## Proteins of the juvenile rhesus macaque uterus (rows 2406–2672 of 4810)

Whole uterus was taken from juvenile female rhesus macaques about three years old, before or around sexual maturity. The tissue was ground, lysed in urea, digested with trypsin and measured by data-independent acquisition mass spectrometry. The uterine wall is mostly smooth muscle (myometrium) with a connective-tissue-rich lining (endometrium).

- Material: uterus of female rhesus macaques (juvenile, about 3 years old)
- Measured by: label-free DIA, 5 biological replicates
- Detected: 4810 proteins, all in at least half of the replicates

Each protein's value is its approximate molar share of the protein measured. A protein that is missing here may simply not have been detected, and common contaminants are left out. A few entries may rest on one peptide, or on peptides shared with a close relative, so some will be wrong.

| Rank | Id | Name | Amount (ppm) |
| --- | --- | --- | --- |
| 2406 | TBC1D17 | TBC1 domain family member 17 | 13 |
| 2407 | TMEM33 | Transmembrane protein 33 | 13 |
| 2408 | UBA6 | Ubiquitin-like modifier-activating enzyme 6 | 13 |
| 2409 | BOLA2 | BolA-like protein 2 | 13 |
| 2410 | COPS7A | COP9 signalosome complex subunit 7a | 13 |
| 2411 | ABCF1 | ATP binding cassette subfamily F member 1 | 13 |
| 2412 | A0A1D5QMK8 |  | 13 |
| 2413 | CCDC124 | Coiled-coil domain containing 124 | 13 |
| 2414 | F7B2E3 |  | 13 |
| 2415 | NDRG3 | NDRG family member 3 | 13 |
| 2416 | TMEM11 | Transmembrane protein 11 | 13 |
| 2417 | F6TKK7 |  | 13 |
| 2418 | SEC24D | SEC24 homolog D, COPII coat complex component | 13 |
| 2419 | FECH | Ferrochelatase | 13 |
| 2420 | KLKB1 | Plasma kallikrein | 13 |
| 2421 | PCDH1 | Protocadherin 1 | 13 |
| 2422 | PREB | Prolactin regulatory element-binding protein | 13 |
| 2423 | XPNPEP1 | Xaa-Pro aminopeptidase 1 | 13 |
| 2424 | KYAT3 | Kynurenine--oxoglutarate transaminase 3 | 13 |
| 2425 | FN3K | protein-ribulosamine 3-kinase | 13 |
| 2426 | A0A1D5R1Y1 |  | 13 |
| 2427 | PRKCA | Protein kinase C | 13 |
| 2428 | EXPH5 | Exophilin 5 | 13 |
| 2429 | ARB2A | ARB2 cotranscriptional regulator A | 13 |
| 2430 | RAP1GDS1 | Rap1 GTPase-GDP dissociation stimulator 1 | 13 |
| 2431 | ITPR1 | Inositol 1,4,5-trisphosphate receptor | 13 |
| 2432 | H1FX | Histone H1x | 13 |
| 2433 | ABCE1 | ATP-binding cassette sub-family E member 1 | 13 |
| 2434 | DRG2 | Developmentally-regulated GTP-binding protein 2 | 13 |
| 2435 | DCTN4 | Dynactin subunit 4 | 13 |
| 2436 | ERGIC1 | Endoplasmic reticulum-Golgi intermediate compartment protein | 13 |
| 2437 | A0A1D5R5B2 |  | 13 |
| 2438 | DTD2 | D-aminoacyl-tRNA deacylase 2 | 13 |
| 2439 | TOM1 | Target of myb1 membrane trafficking protein | 13 |
| 2440 | A0A1D5QFV4 |  | 13 |
| 2441 | METAP1 | Methionine aminopeptidase | 13 |
| 2442 | GFPT1 | Glutamine--fructose-6-phosphate aminotransferase [isomerizing] 1 | 13 |
| 2443 | F7HJI6 |  | 13 |
| 2444 | CDC5L | Cell division cycle 5-like protein | 13 |
| 2445 | DSC2 | Desmocollin 2 | 13 |
| 2446 | PCYT1A | choline-phosphate cytidylyltransferase | 13 |
| 2447 | NEK9 | Serine/threonine-protein kinase Nek9 | 13 |
| 2448 | COX19 | Cytochrome c oxidase assembly protein COX19 | 13 |
| 2449 | IGF2R | Cation-independent mannose-6-phosphate receptor | 13 |
| 2450 | PDIA5 | Protein disulfide-isomerase A5 | 13 |
| 2451 | A0A1D5R0R4 |  | 13 |
| 2452 | H9Z7S7 |  | 13 |
| 2453 | A0A1D5R1G4 |  | 13 |
| 2454 | F7FG46 | Thioredoxin domain-containing protein 12 | 13 |
| 2455 | ARF5 | ADP-ribosylation factor | 13 |
| 2456 | COQ9 | Ubiquinone biosynthesis protein | 13 |
| 2457 | UBXN6 | UBX domain-containing protein 6 | 13 |
| 2458 | EGK_05469 | Mannosyl-oligosaccharide glucosidase | 13 |
| 2459 | FAM114A1 | Family with sequence similarity 114 member A1 | 13 |
| 2460 | CDH5 | Cadherin 5 | 13 |
| 2461 | NCK2 | Cytoplasmic protein | 13 |
| 2462 | A0A1D5RCC9 |  | 13 |
| 2463 | WDR37 | WD repeat-containing protein 37 | 13 |
| 2464 | DUSP23 | Dual specificity protein phosphatase 23 | 13 |
| 2465 | LSM12 | LSM12 homolog | 13 |
| 2466 | GLYR1 | Cytokine-like nuclear factor N-PAC | 13 |
| 2467 | G3BP1 | Ras GTPase-activating protein-binding protein 1 | 13 |
| 2468 | GALK2 | N-acetylgalactosamine kinase | 13 |
| 2469 | SCO1 | Protein SCO1 homolog, mitochondrial | 13 |
| 2470 | F7HUG4 |  | 13 |
| 2471 | TBC1D24 | N-acetylglucosamine-6-phosphate deacetylase | 13 |
| 2472 | MSLN | Mesothelin | 13 |
| 2473 | IDH1 | Isocitrate dehydrogenase [NADP] | 13 |
| 2474 | IPO4 | Importin 4 | 13 |
| 2475 | EGK_06285 | Mitochondrial carrier homolog 2 | 13 |
| 2476 | RING1 | E3 ubiquitin-protein ligase RING1 | 13 |
| 2477 | RBM25 | RNA-binding protein 25 | 13 |
| 2478 | RCN2 | Reticulocalbin-3 | 13 |
| 2479 | DNAJB4 | DnaJ heat shock protein family (Hsp40) member B4 | 13 |
| 2480 | A0A1D5R1D9 |  | 13 |
| 2481 | SEC62 | Translocation protein SEC62 | 13 |
| 2482 | HSPA4L | Heat shock 70 kDa protein 4L | 13 |
| 2483 | MRPS36 | 28S ribosomal protein S36, mitochondrial | 13 |
| 2484 | A0A1D5RD80 |  | 12 |
| 2485 | EGK_07119 | Isobutyryl-CoA dehydrogenase, mitochondrial | 12 |
| 2486 | H9YWU5 |  | 12 |
| 2487 | CRBN | Protein cereblon | 12 |
| 2488 | CORO1A | Coronin | 12 |
| 2489 | SYN2 | Synapsin II | 12 |
| 2490 | F6T624 |  | 12 |
| 2491 | APOOL | MICOS complex subunit | 12 |
| 2492 | ECHDC1 | Ethylmalonyl-CoA decarboxylase | 12 |
| 2493 | A0A1D5QEH5 |  | 12 |
| 2494 | AKT1S1 | AKT1 substrate 1 | 12 |
| 2495 | STAMBP | STAM-binding protein | 12 |
| 2496 | A0A1D5RL49 |  | 12 |
| 2497 | LOC114674453 | AAA+ ATPase domain-containing protein | 12 |
| 2498 | DPP3 | Dipeptidyl peptidase 3 | 12 |
| 2499 | RNMTL1 | RNA methyltransferase-like protein 1 | 12 |
| 2500 | SEC61G | Protein transport protein Sec61 subunit gamma | 12 |
| 2501 | PARP10 | Poly [ADP-ribose] polymerase | 12 |
| 2502 | AMPD2 | AMP deaminase | 12 |
| 2503 | ANKDD1A | Ankyrin repeat and death domain containing 1A | 12 |
| 2504 | LOC711174 | Large ribosomal subunit protein eL21 | 12 |
| 2505 | C16H17orf49 | BPTF-associated chromatin complex component 1 | 12 |
| 2506 | A0A1D5QRK1 |  | 12 |
| 2507 | GATAD2B | GATA zinc finger domain containing 2B | 12 |
| 2508 | MFGE8 | Lactadherin isoform a | 12 |
| 2509 | A0A1D5Q3I6 |  | 12 |
| 2510 | A0A1D5Q7M1 |  | 12 |
| 2511 | PLAA | Phospholipase A-2-activating protein | 12 |
| 2512 | F6YNU9 |  | 12 |
| 2513 | A0A1D5QJW4 |  | 12 |
| 2514 | MARS1 | Methionine--tRNA ligase, cytoplasmic | 12 |
| 2515 | NDUFB8 | NADH dehydrogenase [ubiquinone] 1 beta subcomplex subunit 8, mitochondrial | 12 |
| 2516 | KANK3 | KN motif and ankyrin repeat domains 3 | 12 |
| 2517 | NUCB2 | Nucleobindin-2 | 12 |
| 2518 | TIMM10 | Mitochondrial import inner membrane translocase subunit | 12 |
| 2519 | EGK_08045 | Arachidonate 15-lipoxygenase | 12 |
| 2520 | PPP2R5C | Serine/threonine-protein phosphatase 2A 56 kDa regulatory subunit | 12 |
| 2521 | OBSL1 | Obscurin-like protein 1 | 12 |
| 2522 | F7FVD5 |  | 12 |
| 2523 | F6WHG3 |  | 12 |
| 2524 | EGK_03765 | Integrin alpha-7 | 12 |
| 2525 | F6T0Z6 |  | 12 |
| 2526 | APIP | Methylthioribulose-1-phosphate dehydratase | 12 |
| 2527 | ANK2 | Ankyrin 2 | 12 |
| 2528 | PABPC4 | Polyadenylate-binding protein | 12 |
| 2529 | RBMS1 | RNA binding motif single stranded interacting protein 1 | 12 |
| 2530 | GAA | Lysosomal alpha-glucosidase | 12 |
| 2531 | UGGT1 | UDP-glucose ceramide glucosyltransferase-like 1 | 12 |
| 2532 | SHMT2 | Serine hydroxymethyltransferase | 12 |
| 2533 | PFKL | ATP-dependent 6-phosphofructokinase | 12 |
| 2534 | A0A1D5Q4D0 |  | 12 |
| 2535 | A0A1D5QY08 |  | 12 |
| 2536 | PBLD | Phenazine biosynthesis-like domain-containing protein | 12 |
| 2537 | AIMP2 | Aminoacyl tRNA synthase complex-interacting multifunctional protein 2 | 12 |
| 2538 | ZADH2 | 15-oxoprostaglandin 13-reductase | 12 |
| 2539 | STX4 | Syntaxin-4 | 12 |
| 2540 | AAK1 | AP2 associated kinase 1 | 12 |
| 2541 | A0A1D5R913 |  | 12 |
| 2542 | HUWE1 | E3 ubiquitin-protein ligase HUWE1 | 12 |
| 2543 | IFI44 | Interferon-induced protein 44 | 12 |
| 2544 | EGK_13649 | Argininosuccinate lyase | 12 |
| 2545 | F7GXP6 |  | 12 |
| 2546 | F7HQL2 |  | 12 |
| 2547 | MRPL50 | Large ribosomal subunit protein mL50 | 12 |
| 2548 | PAM | Peptidylglycine alpha-amidating monooxygenase | 12 |
| 2549 | EGK_05023 | EARP and GARP complex-interacting protein 1 | 12 |
| 2550 | PDGFRB | Platelet-derived growth factor receptor beta | 12 |
| 2551 | PAF1 | RNA polymerase II-associated factor 1 homolog | 12 |
| 2552 | A0A1D5RJ26 |  | 12 |
| 2553 | SNX27 | Sorting nexin-27 | 12 |
| 2554 | TSSC4 | U5 small nuclear ribonucleoprotein TSSC4 | 12 |
| 2555 | ARRB1 | Beta-arrestin-1 | 12 |
| 2556 | GCDH | Glutaryl-CoA dehydrogenase, mitochondrial | 12 |
| 2557 | AASS | Alpha-aminoadipic semialdehyde synthase, mitochondrial | 12 |
| 2558 | FAM82A2 | Regulator of microtubule dynamics protein 3 | 12 |
| 2559 | KPNA3 | Importin subunit alpha | 12 |
| 2560 | A0A1D5Q7N3 |  | 12 |
| 2561 | POLR1D | DNA-directed RNA polymerases I and III subunit RPAC2 | 12 |
| 2562 | ACSS3 | Acyl-CoA synthetase short-chain family member 3, mitochondrial | 12 |
| 2563 | LHPP | Phospholysine phosphohistidine inorganic pyrophosphate phosphatase | 12 |
| 2564 | IGFBP5 | Insulin-like growth factor-binding protein 5 | 12 |
| 2565 | MYCBP | MYC binding protein | 12 |
| 2566 | NXN | Nucleoredoxin | 12 |
| 2567 | PLSCR3 | Phospholipid scramblase | 12 |
| 2568 | TBC1D13 | TBC1 domain family member 13 | 12 |
| 2569 | GBP1 | Interferon-induced guanylate-binding protein 1 | 12 |
| 2570 | MAP2K6 | mitogen-activated protein kinase kinase | 12 |
| 2571 | EPHX2 | Bifunctional epoxide hydrolase 2 | 12 |
| 2572 | DDX46 | Probable ATP-dependent RNA helicase DDX46 | 12 |
| 2573 | GALE | UDP-glucose 4-epimerase | 12 |
| 2574 | A0A1D5Q0I4 |  | 12 |
| 2575 | A0A1D5QGW3 |  | 12 |
| 2576 | A0A0H4LVF2 | Immunglobulin light chain variable region | 12 |
| 2577 | FAF2 | FAS-associated factor 2 | 12 |
| 2578 | RAB32 | Ras-related protein Rab | 12 |
| 2579 | A0A1D5QUE9 |  | 12 |
| 2580 | HSBP1 | Heat shock factor-binding protein 1 | 12 |
| 2581 | F7H864 |  | 12 |
| 2582 | LARS | Leucine--tRNA ligase, cytoplasmic | 11 |
| 2583 | TRAPPC6B | Trafficking protein particle complex subunit 6B | 11 |
| 2584 | MAP1S | Microtubule-associated protein 1S | 11 |
| 2585 | EGK_09255 | FRAS1-related extracellular matrix protein 2 | 11 |
| 2586 | A0A1D5Q602 |  | 11 |
| 2587 | CDC42EP2 | Cdc42 effector protein 2 | 11 |
| 2588 | F6YRM1 |  | 11 |
| 2589 | GPC6 | Glypican 6 | 11 |
| 2590 | GTF2A1 | Ral transcription factor IIA subunit 1 | 11 |
| 2591 | HIKESHI | Protein Hikeshi | 11 |
| 2592 | MSI2 | Musashi RNA binding protein 2 | 11 |
| 2593 | UBQLN1 | Ubiquilin 1 | 11 |
| 2594 | EIF3M | Eukaryotic translation initiation factor 3 subunit M | 11 |
| 2595 | SPNS1 | Protein spinster homolog 1 | 11 |
| 2596 | F6ZD52 |  | 11 |
| 2597 | EGK_06290 | RRM domain-containing protein | 11 |
| 2598 | EGK_10043 | small monomeric GTPase | 11 |
| 2599 | CTNNBL1 | Beta-catenin-like protein 1 | 11 |
| 2600 | CRYM | Ketimine reductase mu-crystallin | 11 |
| 2601 | ITGB4 | Integrin beta | 11 |
| 2602 | TXNRD2 | thioredoxin-disulfide reductase (NADPH) | 11 |
| 2603 | NUP160 | Nucleoporin 160 | 11 |
| 2604 | EGK_09046 | Metalloproteinase inhibitor 2 | 11 |
| 2605 | TOMM70 | Mitochondrial import receptor subunit TOM70 | 11 |
| 2606 | CDK9 | Cyclin-dependent kinase 9 | 11 |
| 2607 | F6SI36 |  | 11 |
| 2608 | A0A1D5QSP8 |  | 11 |
| 2609 | PSMD12 | 26S proteasome non-ATPase regulatory subunit 12 | 11 |
| 2610 | A0A1D5R749 |  | 11 |
| 2611 | A0A1D5R9F9 |  | 11 |
| 2612 | EGK_09520 | Gamma-soluble NSF attachment protein | 11 |
| 2613 | F7H2U3 |  | 11 |
| 2614 | DHX29 | ATP-dependent RNA helicase DHX29 | 11 |
| 2615 | EGK_01210 | Core Histone H2A/H2B/H3 domain-containing protein | 11 |
| 2616 | A0A1D5Q2M3 |  | 11 |
| 2617 | A0A1D5QC65 |  | 11 |
| 2618 | A0A0H4LVB5 | Immunglobulin light chain variable region | 11 |
| 2619 | EGK_18575 | Eukaryotic translation initiation factor 5 | 11 |
| 2620 | F6Y5F5 |  | 11 |
| 2621 | EGK_04557 | Endoplasmic reticulum junction formation protein lunapark | 11 |
| 2622 | A0A1D5Q263 |  | 11 |
| 2623 | RAB9A | small monomeric GTPase | 11 |
| 2624 | EGK_00637 | Phosphopantothenate--cysteine ligase | 11 |
| 2625 | F7CBR8 |  | 11 |
| 2626 | NAA15 | N-alpha-acetyltransferase 15, NatA auxiliary subunit | 11 |
| 2627 | A0A1D5RHG2 |  | 11 |
| 2628 | PLIN4 | Perilipin 4 | 11 |
| 2629 | SMARCC2 | SWI/SNF complex subunit SMARCC2 isoform b | 11 |
| 2630 | EGK_06286 | Protein FAM180B | 11 |
| 2631 | A0A1D5REH6 |  | 11 |
| 2632 | F7G2D3 |  | 11 |
| 2633 | THSD4 | Thrombospondin type-1 domain-containing protein 4 | 11 |
| 2634 | TMEM97 | Transmembrane protein 97 | 11 |
| 2635 | EGK_08755 | Cytochrome c oxidase assembly factor 3 | 11 |
| 2636 | CFAP20 | Cilia and flagella associated protein 20 | 11 |
| 2637 | STK24 | Serine/threonine-protein kinase 24 | 11 |
| 2638 | EGK_05659 | E3 SUMO-protein ligase RanBP2 | 11 |
| 2639 | CHID1 | Chitinase domain-containing protein 1 | 11 |
| 2640 | TSC2 | Tuberin | 11 |
| 2641 | SUGT1 | Protein SGT1 homolog | 11 |
| 2642 | JAGN1 | Protein jagunal homolog 1 | 11 |
| 2643 | AP3B1 | AP-3 complex subunit beta | 11 |
| 2644 | CD2AP | CD2 associated protein | 11 |
| 2645 | USP4 | Ubiquitin carboxyl-terminal hydrolase | 11 |
| 2646 | EGK_11856 | Methylcrotonoyl-CoA carboxylase subunit alpha, mitochondrial | 11 |
| 2647 | PPM1B | Protein phosphatase 1B | 11 |
| 2648 | F6WNP1 |  | 11 |
| 2649 | TIMP1 | Metalloproteinase inhibitor 1 | 11 |
| 2650 | F6SCE9 |  | 11 |
| 2651 | A0A1D5QB80 |  | 11 |
| 2652 | MCFD2 | Multiple coagulation factor deficiency 2, ER cargo receptor complex subunit | 11 |
| 2653 | SNAP23 | Synaptosomal-associated protein | 11 |
| 2654 | F6W8T6 |  | 11 |
| 2655 | LETM1 | Mitochondrial proton/calcium exchanger protein | 11 |
| 2656 | VPS4B | vesicle-fusing ATPase | 11 |
| 2657 | SRRM1 | Serine and arginine repetitive matrix 1 | 11 |
| 2658 | ABLIM1 | Actin binding LIM protein 1 | 11 |
| 2659 | PTGDS | Prostaglandin-H2 D-isomerase | 11 |
| 2660 | PFDN4 | Prefoldin subunit 4 | 11 |
| 2661 | POLR2A | DNA-directed RNA polymerase subunit | 11 |
| 2662 | A0A1D5RD22 |  | 11 |
| 2663 | GAPVD1 | GTPase-activating protein and VPS9 domain-containing protein 1 | 11 |
| 2664 | PPP4C | Serine/threonine-protein phosphatase | 11 |
| 2665 | PALS2 | MAGUK p55 subfamily member 6 | 11 |
| 2666 | TRAPPC3 | Trafficking protein particle complex subunit | 11 |
| 2667 | A0A1D5QV47 |  | 11 |
| 2668 | AGR3 | Anterior gradient 3, protein disulphide isomerase family member | 11 |
| 2669 | HGFAC | Hepatocyte growth factor activator serine protease | 11 |
| 2670 | HSD17B11 | Estradiol 17-beta-dehydrogenase 11 | 11 |
| 2671 | ARMH3 | UPF0668 protein C10orf76 | 11 |
| 2672 | FMR1 | Fragile X messenger ribonucleoprotein 1 | 11 |